## Mus musculus Gabbr2 (Gamma-aminobutyric acid type B receptor subunit 2)

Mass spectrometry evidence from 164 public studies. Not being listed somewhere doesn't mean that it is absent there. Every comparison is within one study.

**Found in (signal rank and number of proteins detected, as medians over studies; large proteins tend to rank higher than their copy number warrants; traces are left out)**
• thalamus	rank 740 of 8800 (1 study)
• prefrontal cortex	rank 980 of 5600 (4 studies, 660 to 1200)
• medial prefrontal cortex	rank 770 of 2400 (1 study)
• hypothalamus	rank 1400 of 6200 (6 studies, 1200 to 2300)
• frontal cortex	rank 1400 of 5400 (2 studies, 1300 to 1500)
• hippocampal neurons	rank 1700 of 7300 (2 studies, 1500 to 1800)
• brain	rank 1500 of 5200 (40 studies, middle half 1200 to 1600)
• hippocampus	rank 1400 of 4400 (39 studies, middle half 1100 to 1600)
• cerebral cortex	rank 1500 of 4800 (14 studies, middle half 1300 to 1600)
• dentate gyrus	rank 1400 of 3800 (2 studies, 840 to 2000)
• cerebellum	rank 1400 of 3600 (11 studies, middle half 1200 to 1600)
• Purkinje cells	rank 1200 of 2600 (1 study)
• cortex	rank 1800 of 5400 (2 studies, 1700 to 1900)
• primary neurons	rank 2300 of 9200 (1 study)
• striatum	rank 1900 of 5700 (7 studies, 1100 to 2600)
• cortical neurons	rank 2200 of 6000 (5 studies, 1600 to 4100)
• ventral tegmental area	rank 1900 of 3200 (1 study)
• brainstem	rank 2300 of 5000 (2 studies, 1700 to 2900)
• retina	rank 2600 of 6100 (5 studies, 2200 to 3200)
• corpus callosum	rank 2400 of 5100 (2 studies, 2200 to 2600)
• mixed forebrain culture	rank 1900 of 3300 (1 study)
• spinal cord	rank 2400 of 5300 (2 studies, 2100 to 2800)
• midbrain	rank 2600 of 5100 (1 study)
• cultured hippocampal neurons	rank 2600 of 4400 (1 study)
• hippocampal CA pyramidal cell layer	rank 2400 of 3800 (1 study)
• liver	rank 4200 of 8600 (3 studies, 2400 to 4600)
• nucleus accumbens	rank 3500 of 5400 (1 study)
• forebrain	rank 4200 of 7600 (1 study)
• astrocytes	rank 3900 of 6200 (1 study)

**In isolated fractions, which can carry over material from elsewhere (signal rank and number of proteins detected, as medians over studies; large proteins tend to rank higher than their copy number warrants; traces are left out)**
• cerebral cortex, synaptoneurosomes	rank 550 of 8600 (1 study)
• brain, membranes	rank 390 of 3900 (3 studies, 310 to 890)
• forebrain, integral membranes	rank 280 of 1900 (1 study)
• hippocampus, autophagic vesicles	rank 310 of 1800 (1 study)
• cerebral cortex, synaptic fraction	rank 290 of 1700 (1 study)
• brain, synaptoneurosomes	rank 640 of 4300 (1 study)
• prefrontal cortex, synaptic membranes	rank 610 of 3100 (1 study)
• hippocampus, synaptic membranes	rank 610 of 2900 (1 study)
• striatum, synaptic membranes	rank 610 of 2700 (2 studies, 510 to 700)
• brain, extracellular vesicles	rank 650 of 2900 (2 studies, 490 to 810)
• cerebral cortex, synaptosomes	rank 1000 of 6400 (2 studies, 700 to 1400)
• hippocampus, synaptosomes	rank 960 of 4900 (4 studies, 760 to 1300)
• hippocampus, FACS-sorted mossy fiber synaptosomes	rank 720 of 2400 (1 study)
• hippocampus, P2 membrane fraction	rank 790 of 2900 (1 study)
• cerebellum, synaptic membranes	rank 840 of 3000 (1 study)
• brain, mitochondria	rank 900 of 3100 (1 study)
• striatum, synaptosomes	rank 1500 of 7800 (1 study)
• cerebral cortex, cytosol	rank 2400 of 8200 (1 study)

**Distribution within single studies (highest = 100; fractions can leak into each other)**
• brain 100, kidney 27, liver 23
• brain 100, liver 17, kidney 15
• brain 100
• dorsal spinal cord 100, dorsal root ganglion 6
• frontal cortex 100, hippocampus 97, tectum 91, cerebellum 89, down to olfactory bulb 45

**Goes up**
• brain of C57BL/6J mice; 4 weeks vs 1 week of age: 1.8× (n=9)

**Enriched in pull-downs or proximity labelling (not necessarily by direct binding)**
• biotin-labeled proteins enriched from mouse cerebellum after in vivo photo-proximity labeling with GRID2 nanobody Nb381-DBF and labeling reagent 1; light irradiation (100 mA) vs no light: 2.2× (n=2)
• biotin-labeled proteins enriched from mouse cerebellum after in vivo photo-proximity labeling with GRID2 nanobody Nb381-DBF and labeling reagent 2; light irradiation (100 mA) vs no light: 4.3× (n=2)
• biotin-labeled proteins enriched from mouse cerebellum after in vivo photo-proximity labeling with GRID2 nanobody Nb381-DBF and labeling reagent 2; light irradiation (50 mA) vs 0 mA: 3.2× (n=2)
• biotin-labeled proteins enriched from mouse cerebellum after in vivo photo-proximity labeling with GRID2 nanobody Nb381-DBF and labeling reagent 3 (Hyd-PEG4-dBt); light irradiation (100 mA) vs no light: 3.9× (n=2); this study has 2 more such comparisons

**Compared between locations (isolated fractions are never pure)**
• Mus musculus; brain capillary fraction vs whole brain lysate: quantified only in whole brain (n=4)
• Mus musculus; isolated brain endothelial cells vs full brain tissue: 29× lower (n=4)
• Mus musculus; dorsal spinal cord vs dorsal root ganglia: 18× higher (n=6)
• Mus musculus; kidney vs brain: 3.7× lower (n=2)
• Mus musculus; kidney vs brain: 6.8× lower (n=2)
• Mus musculus; liver vs brain: 4.3× lower (n=2)
• Mus musculus; liver vs brain: 5.8× lower (n=2)

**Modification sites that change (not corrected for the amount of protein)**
• S775 phosphorylation (Q80T41): cultured hippocampal neurons from mouse embryos (DIV21); high KCl (56 mM, 5 min) vs low KCl (5.6 mM, 5 min): 1.5× higher (n=4)
• S778 phosphorylation (Q80T41): striatum of mice; low dose SKF vs vehicle: quantified only in vehicle (n=4)
• S783 phosphorylation (Q80T41): hippocampus of adult male C57BL/6N mice; pilocarpine-induced status epilepticus vs mock treatment, both 4 h after, diazepam given to both: 1.4× higher (n=4)
• T754 phosphorylation (Q80T41): hippocampus of adult male C57BL/6N mice; pilocarpine-induced status epilepticus vs mock treatment, both 4 h after, diazepam given to both: 1.5× lower (n=4)
• T762 phosphorylation (Q80T41): cortex of 4-6 week-old mice; TrkC D240A;D242A knock-in vs wild type: 1.3× higher (n=4)